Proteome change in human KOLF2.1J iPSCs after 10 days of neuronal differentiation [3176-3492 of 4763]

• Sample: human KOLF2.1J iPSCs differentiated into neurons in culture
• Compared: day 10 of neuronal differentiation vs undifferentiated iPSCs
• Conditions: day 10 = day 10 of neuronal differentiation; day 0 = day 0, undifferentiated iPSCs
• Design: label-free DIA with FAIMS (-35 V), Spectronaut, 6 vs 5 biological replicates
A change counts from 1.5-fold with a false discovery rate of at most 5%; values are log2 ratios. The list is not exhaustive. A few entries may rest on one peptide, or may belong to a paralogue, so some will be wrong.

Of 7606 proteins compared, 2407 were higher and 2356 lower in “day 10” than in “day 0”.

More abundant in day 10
gene	accession	log2_fold_change
LMO1	P25800	+1.2
LINGO1	Q96FE5	+1.2
ZNFX1	Q9P2E3	+1.2
TMCC1	O94876	+1.2
PFDN5	Q99471	+1.2
APPL2	Q8NEU8	+1.2
SEMA4D	Q92854	+1.2
RAB14	P61106	+1.2
DOCK4	Q8N1I0	+1.2
SCRN2	Q96FV2	+1.2
DPY19L1	A0A1B0GW05	+1.2
CENPV	Q7Z7K6	+1.2
RPP21	A0A096LP39	+1.2
ACADSB	P45954	+1.2
TMEM11	P17152	+1.2
FNBP1	Q96RU3	+1.2
ETFA	P13804	+1.2
SNF8	Q96H20	+1.2
YWHAZ	P63104	+1.2
ATRN	O75882	+1.2
DEPDC5	O75140	+1.2
ASL	P04424	+1.2
TTYH3	Q9C0H2	+1.2
FRK	P42685	+1.2
ACSS2	Q9NR19	+1.2
SLC44A2	Q8IWA5	+1.2
BRI3	O95415	+1.2
SLC6A15	Q9H2J7	+1.2
ANKFY1	Q9P2R3	+1.2
PRKAA1	Q13131	+1.2
NAGA	P17050	+1.2
TAF15	Q92804	+1.2
ATP5MG	O75964	+1.2
HHIP	Q96QV1	+1.2
RAP2C	Q9Y3L5	+1.2
MEAK7	Q6P9B6	+1.2
RCBTB2	O95199	+1.2
RSBN1	Q5VWQ0	+1.2
VPS36	Q86VN1	+1.2
ACADVL	P49748	+1.2
GTDC1	Q4AE62	+1.2
FAM107B	Q9H098	+1.2
KLHL22	Q53GT1	+1.2
RAB33B	Q9H082	+1.2
KIF5A	Q12840	+1.2
SH3RF1	Q7Z6J0	+1.2
DIMT1	Q9UNQ2	+1.2
MOB2	Q70IA6	+1.2
H3-2	A0A590UJL8	+1.2
ASS1	P00966	+1.2
ZNF22	P17026	+1.2
AP1M1	Q9BXS5	+1.2
FN3KRP	Q9HA64	+1.2
SLK	Q9H2G2	+1.2
ARFGEF2	Q9Y6D5	+1.2
KLF12	Q9Y4X4	+1.2
PICALM	Q13492	+1.2
HSPA4L	O95757	+1.2
GPATCH11	Q8N954	+1.2
B3GALT6	Q96L58	+1.2
ZNF697	Q5TEC3	+1.2
LIMA1	Q9UHB6	+1.2
MAGI2	Q86UL8	+1.2
VPS18	Q9P253	+1.2
FAM219B	Q5XKK7	+1.2
UBL3	O95164	+1.2
SLC25A25	Q6KCM7	+1.2
PGBD1	Q96JS3	+1.2
ME2	P23368	+1.2
PFDN1	O60925	+1.2
RIT1	Q92963	+1.2
LIN7C	Q9NUP9	+1.2
CCNY	Q8ND76	+1.2
CALM1/CALM2/CALM3	P0DP23	+1.2
TLN2	Q9Y4G6	+1.2
GNA13	Q14344	+1.2
KIF5B	P33176	+1.2
CHMP6	Q96FZ7	+1.2
CSNK1G2	P78368	+1.2
TRAPPC10	P48553	+1.2
SPRY4	Q9C004	+1.2
DIS3L2	Q8IYB7	+1.2
TMED4	Q7Z7H5	+1.2
ATP6V1G1	O75348	+1.2
SPECC1L	Q69YQ0	+1.2
LIPT2	A6NK58	+1.2
ATP5F1A	P25705	+1.2
NDUFS2	O75306	+1.2
SEPTIN7	Q16181	+1.2
ETFB	P38117	+1.2
PRDX1	Q06830	+1.2
ATP5F1C	P36542	+1.2
DNM3	Q9UQ16	+1.2
TSPAN3	O60637	+1.2
SPTAN1	Q13813	+1.2
RALGAPB	A0A0J9YW54	+1.1
LRSAM1	Q6UWE0	+1.1
NSD3	Q9BZ95	+1.1
PFDN2	Q9UHV9	+1.1
TMEM245	Q9H330	+1.1
PRUNE1	Q86TP1	+1.1
DOLK	Q9UPQ8	+1.1
CYB5B	O43169	+1.1
USP46	P62068	+1.1
CD276	Q5ZPR3	+1.1
TMEM43	Q9BTV4	+1.1
RRAGA	Q7L523	+1.1
TP53I3	Q53FA7	+1.1
SGIP1	Q9BQI5	+1.1
GSTP1	P09211	+1.1
ARHGAP10	A1A4S6	+1.1
CBFA2T2	O43439	+1.1
MECR	Q9BV79	+1.1
GATD1	Q8NB37	+1.1
ARRB2	P32121	+1.1
KIF2A	O00139	+1.1
ARRB1	P49407	+1.1
SPHK2	M0R344	+1.1
PLCG1	P19174	+1.1
BPHL	Q86WA6	+1.1
HELZ2	Q9BYK8	+1.1
GNAI3	P08754	+1.1
SPRED2	Q7Z698	+1.1
DVL1	O14640	+1.1
NR2C2	P49116	+1.1
CAMK2D	Q13557	+1.1
EHD1	Q9H4M9	+1.1
ATP5PO	P48047	+1.1
EEA1	Q15075	+1.1
OSGEPL1	Q9H4B0	+1.1
ARPC4	P59998	+1.1
SLAIN2	Q9P270	+1.1
SFXN1	Q9H9B4	+1.1
POU3F1	Q03052	+1.1
MSANTD2	Q6P1R3	+1.1
RASA1	P20936	+1.1
SUGP2	Q8IX01	+1.1
VAPA	Q9P0L0	+1.1
STIL	Q15468	+1.1
GOLGA3	Q08378	+1.1
CERS6	Q6ZMG9	+1.1
GDI2	P50395	+1.1
RPS6KA2	Q15349	+1.1
PPCS	Q9HAB8	+1.1
SLC27A1	Q6PCB7	+1.1
ELAC1	Q9H777	+1.1
FBXL15	Q9H469	+1.1
PPP1CB	P62140	+1.1
LANCL2	Q9NS86	+1.1
TSC1	Q92574	+1.1
BCORL1	Q5H9F3	+1.1
WIPF2	Q8TF74	+1.1
TIPRL	O75663	+1.1
RAB7A	P51149	+1.1
USP22	Q9UPT9	+1.1
EXOC5	O00471	+1.1
ARMH3	Q5T2E6	+1.1
FBXW8	Q8N3Y1	+1.1

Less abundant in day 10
gene	accession	log2_fold_change
PPWD1	Q96BP3	-1.1
TTF2	Q9UNY4	-1.1
THADA	Q6YHU6	-1.1
NUP37	Q8NFH4	-1.1
HPS5	Q9UPZ3	-1.1
MGAT2	Q10469	-1.1
RRAS2	P62070	-1.0
SMYD5	Q6GMV2	-1.0
YEATS2	Q9ULM3	-1.0
PHYH	O14832	-1.0
PATZ1	Q9HBE1	-1.0
LARP4B	Q92615	-1.0
AFG2A	Q8NB90	-1.0
SAMHD1	Q9Y3Z3	-1.0
EMC10	Q5UCC4	-1.0
MAK16	Q9BXY0	-1.0
MPHOSPH10	O00566	-1.0
MMTAG2	Q9BU76	-1.0
KARS1	Q15046	-1.0
LGALS1	P09382	-1.0
UBAP1	Q9NZ09	-1.0
NR2C1	P13056	-1.0
GTPBP4	Q9BZE4	-1.0
RBBP4	Q09028	-1.0
SMIM20	Q8N5G0	-1.0
CTDP1	Q9Y5B0	-1.0
TSEN15	A0A2R8Y5L0	-1.0
TRUB2	O95900	-1.0
CHORDC1	Q9UHD1	-1.0
WDR46	O15213	-1.0
GTF2IRD1	Q9UHL9	-1.0
SRRM2	Q9UQ35	-1.0
MTFR1	Q15390	-1.0
SLC11A2	P49281	-1.0
AFG2B	Q9BVQ7	-1.0
RPAP1	Q9BWH6	-1.0
PHAX	Q9H814	-1.0
RPS2	P15880	-1.0
TTC1	Q99614	-1.0
EPB41L4B	Q9H329	-1.0
RPL34	P49207	-1.0
SLC31A1	O15431	-1.0
MED14	O60244	-1.0
MIER1	Q8N108	-1.0
TAF1A	Q15573	-1.0
GTF2H4	Q92759	-1.0
RHBDD3	Q9Y3P4	-1.0
RRP1B	Q14684	-1.0
PRMT5	O14744	-1.0
RPL27	P61353	-1.0
SENP6	Q9GZR1	-1.0
FAM3C	Q92520	-1.0
RANBP10	Q6VN20	-1.0
EFHD2	Q96C19	-1.0
PAF1	Q8N7H5	-1.0
LIPA	P38571	-1.0
NUDT4	Q9NZJ9	-1.0
ASB1	Q9Y576	-1.0
MAP3K1	Q13233	-1.0
XYLB	O75191	-1.0
PSMA5	P28066	-1.0
DXO	O77932	-1.0
ERLIN1	O75477	-1.0
ANAPC7	Q9UJX3	-1.0
TFPT	P0C1Z6	-1.0
BRD7	Q9NPI1	-1.0
KEAP1	Q14145	-1.0
SIRT6	Q8N6T7	-1.0
PPIG	Q13427	-1.0
BECN1	Q14457	-1.0
MAP2K3	P46734	-1.0
EXOSC2	Q13868	-1.0
RPL35	P42766	-1.0
KAT14	Q9H8E8	-1.0
PNO1	Q9NRX1	-1.0
MPHOSPH8	Q99549	-1.0
NRDC	O43847	-1.0
HEXIM1	O94992	-1.0
HPS6	Q86YV9	-1.0
CCDC152	Q4G0S7	-1.0
BIN3	Q9NQY0	-1.0
NFATC3	Q12968	-1.0
SPECC1	Q5M775	-1.0
RCC1L	Q96I51	-1.0
HDLBP	A0A024R4E5	-1.0
HLTF	Q14527	-1.0
GABRB3	P28472	-1.0
PMS2	P54278	-1.0
UBXN4	Q92575	-1.0
ABCC1	P33527	-1.0
SSB	P05455	-1.0
MTARC1	Q5VT66	-1.0
SLC4A1AP	Q9BWU0	-1.0
FRA10AC1	Q70Z53	-1.0
CEP78	Q5JTW2	-1.0
LRRN1	Q6UXK5	-1.0
RPL13A	P40429	-1.0
ZC3H14	Q6PJT7	-1.0
DDX24	Q9GZR7	-1.0
NMD3	Q96D46	-1.0
EFL1	Q7Z2Z2	-1.0
TFB1M	Q8WVM0	-1.0
SHROOM2	Q13796	-1.0
DDX42	Q86XP3	-1.0
ZNF646	O15015	-1.0
RIN1	Q13671	-1.0
POM121C	A8CG34	-1.0
USP39	Q53GS9	-1.0
CTSL	P07711	-1.0
PIAS4	Q8N2W9	-1.0
ZNF691	Q5VV52	-1.0
POLRMT	O00411	-1.0
ITPR1	Q14643	-1.0
INTS4	Q96HW7	-1.0
PRCP	P42785	-1.0
GOLPH3	Q9H4A6	-1.0
AIMP1	Q12904	-1.0
VWDE	A0A3B3IT21	-1.0
RPS9	P46781	-1.0
TRIP11	Q15643	-1.0
CPOX	P36551	-1.0
FASN	P49327	-1.0
ERAL1	O75616	-1.0
TXLNA	P40222	-1.0
ZCCHC10	Q8TBK6	-1.0
GPN3	Q9UHW5	-1.0
ZFP82	Q8N141	-1.0
CBX3	Q13185	-1.0
STAG2	Q8N3U4	-1.0
PKP4	Q99569	-1.0
DNAAF2	Q9NVR5	-1.0
DGCR8	Q8WYQ5	-1.0
ZNF799/ZNF443	Q96GE5	-1.0
RPL26/RPL26L1	P61254	-1.0
TCF12	Q99081	-1.0
SEH1L	Q96EE3	-1.0
COA7	Q96BR5	-1.0
PEX3	P56589	-1.0
MRTO4	Q9UKD2	-1.0
EXT2	Q93063	-1.0
KLHDC3	Q9BQ90	-0.9
GTPBP10	A4D1E9	-0.9
LIMS1	P48059	-0.9
ZC3H7A	Q8IWR0	-0.9
PHKA2	P46019	-0.9
GOLIM4	O00461	-0.9
LGR4	Q9BXB1	-0.9
CNBP	P62633	-0.9
UMPS	P11172	-0.9
TXNDC16	Q9P2K2	-0.9
LAPTM4A	Q15012	-0.9
CDK13	Q14004	-0.9
POLR2A	P24928	-0.9
PDCD10	Q9BUL8	-0.9
PLOD1	Q02809	-0.9
ARV1	Q9H2C2	-0.9
PSIP1	O75475	-0.9
RNF114	Q9Y508	-0.9
LSM14A	Q8ND56	-0.9